== Rattus norvegicus Rab21, Ras-related protein Rab-21 ==

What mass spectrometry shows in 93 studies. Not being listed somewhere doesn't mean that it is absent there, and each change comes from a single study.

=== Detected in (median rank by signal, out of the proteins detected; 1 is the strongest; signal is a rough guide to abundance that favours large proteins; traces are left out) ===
  cultured neuronal cells; no. 880 of 6300 (1 study)
  trigeminal ganglion; no. 860 of 4800 (1 study)
  left ventricle; no. 1000 of 5400 (1 study)
  spinal cord; no. 1000 of 5500 (4 studies, 610 to 1900)
  right ventricle; no. 1000 of 5300 (1 study)
  glomerulus; no. 1100 of 6200 (1 study)
  PC12 cells; no. 840 of 3600 (3 studies, 380 to 1500)
  INS-1E cells; no. 1400 of 10000 (1 study)
  cochlea; no. 660 of 2000 (1 study)
  medial amygdala; no. 1000 of 4500 (1 study)
  C6 cells; no. 490 of 1100 (2 studies, 390 to 600)
  neurointermediate lobe of pituitary; no. 1400 of 7400 (2 studies, 1300 to 1500)
  spermatocytes; no. 1100 of 4300 (1 study)
  right atrium; no. 1300 of 5700 (1 study)
  left atrium; no. 1300 of 5600 (1 study)
  spermatids; no. 1100 of 4200 (1 study)
  lung; no. 1300 of 5100 (3 studies, 820 to 1400)
  brain; no. 1000 of 3200 (9 studies, middle half 860 to 1400)
  NR8383 cells; no. 1100 of 3700 (2 studies, 660 to 1500)
  Sertoli cells; no. 1200 of 4400 (1 study)
  heart left ventricle; no. 1000 of 3300 (4 studies, 790 to 1600)
  RCS cells; no. 1100 of 3400 (1 study)
  NR8383 macrophages; no. 680 of 1300 (1 study)
  oligodendrocyte precursor cells; no. 1100 of 3400 (1 study)
  heart; no. 1200 of 4200 (9 studies, middle half 1100 to 1400)
  biotube graft; no. 800 of 1600 (1 study)
  cardiomyocyte-neuron co-culture; no. 1000 of 2500 (1 study)
  kidney; no. 1300 of 4000 (6 studies, 1000 to 3700)
  kidney tubules; no. 1600 of 5900 (1 study)
  cardiac fibroblasts; no. 1100 of 2800 (1 study)
  frontal cortex; no. 1500 of 5800 (2 studies, 1400 to 1700)
  spleen; no. 1100 of 2600 (1 study)
  hippocampus; no. 1300 of 4200 (10 studies, middle half 1100 to 1900)
  submandibular gland; no. 1400 of 4700 (1 study)
  muscle; no. 800 of 1400 (1 study)
  INS-1 832/13 cells; no. 1200 of 3200 (1 study)
  spinal dorsal horn; no. 920 of 1700 (1 study)
  skeletal muscle; no. 1100 of 2600 (2 studies, 870 to 1400)
  plantaris muscle; no. 760 of 1100 (1 study)
  primitive heart tube; no. 1900 of 7100 (1 study)
  prostate; no. 1500 of 3900 (1 study)
  blood; no. 870 of 1400 (1 study)
  testis; no. 1300 of 3000 (4 studies, 1100 to 2000)
  lateral septum; no. 1500 of 3800 (1 study)
  cortical neurons; no. 1400 of 3300 (2 studies, 1100 to 1700)
  cerebral cortex; no. 1600 of 3900 (1 study)
  heart ventricle; no. 1200 of 2100 (1 study)
  thymus; no. 1600 of 3800 (1 study)
  atrial cardiomyocytes; no. 1800 of 4400 (1 study)
  neocortex; no. 1600 of 3300 (1 study)
  bone marrow mesenchymal stromal cells; no. 2400 of 7300 (1 study)
  heart primordium; no. 2400 of 7200 (1 study)
  liver; no. 1700 of 3300 (10 studies, middle half 1500 to 2100)
  nucleus accumbens; no. 2200 of 5900 (2 studies, 1600 to 2800)
  medial prefrontal cortex; no. 2000 of 4500 (1 study)
  astrocytes; no. 1900 of 3700 (1 study)
  cardiomyocytes; no. 2100 of 4000 (3 studies, 1100 to 3300)
  INS-1 cells; no. 2400 of 5000 (1 study)
  cerebellum molecular layer; no. 2900 of 5100 (1 study)
  cerebellar white matter; no. 3200 of 4900 (1 study)

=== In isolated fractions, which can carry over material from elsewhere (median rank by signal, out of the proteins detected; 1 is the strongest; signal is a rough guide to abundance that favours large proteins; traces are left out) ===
  brain, synaptic vesicles; no. 280 of 3200 (1 study)
  INS-1E cells, membranes; no. 930 of 9300 (1 study)
  cultured neurons, membranes; no. 600 of 2300 (1 study)
  frontal cortex, synaptosomes; no. 1400 of 6700 (1 study)
  INS-1E cells, cytoplasm; no. 1500 of 6800 (1 study)
  L6 myoblasts, membranes; no. 1500 of 6200 (1 study)
  INS-1E cells, nucleus; no. 2000 of 9300 (1 study)

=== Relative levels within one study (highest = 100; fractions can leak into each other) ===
  brain 100, lung 79, skeletal muscle 64, heart 61, down to liver 22
  fractions of INS-1E cells: membranes 100, cytoplasm 67, whole 60, nucleus 44

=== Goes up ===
  angiotumoroid (tumor cells plus microvascular fragments) vs microvascular fragment spheroid, in angiotumoroids of primary rat breast tumor cells co-cultured with adipose-derived microvascular fragments in low-attachment culture vs spheroids of rat adipose-derived microvascular fragments grown in low-attachment culture: 2x (n=4)

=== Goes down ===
  Torin1 vs untreated, wild type, in rat RCS chondrosarcoma cells: 1.5x (n=4)

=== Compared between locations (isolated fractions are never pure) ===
  C6 glioma cells vs astrocytes, in Rattus norvegicus: 2.1x higher (n=11)
  left atrium vs left ventricle, in heart tissue of rats: 1.6x lower (n=3)
  liver vs brain, in Rattus norvegicus: 4.7x lower (n=8, technical repeats)
  skeletal muscle vs liver, both fresh frozen, in Rattus norvegicus: 2.6x higher (n=4)